# Similar to isochorismatase domain-containing 2 (LOC684270), Rattus norvegicus

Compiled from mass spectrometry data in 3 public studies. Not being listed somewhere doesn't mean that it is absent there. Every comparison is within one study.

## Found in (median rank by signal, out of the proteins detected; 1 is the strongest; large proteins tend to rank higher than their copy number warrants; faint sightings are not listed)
heart left ventricle; rank 1700 of 3300 (1 study)
neurointermediate lobe of pituitary; rank 3200 of 7000 (1 study)

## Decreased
Tbx18 transduction vs GFP transduction [neonatal rat ventricular myocytes in culture]: 1.3× (n=5)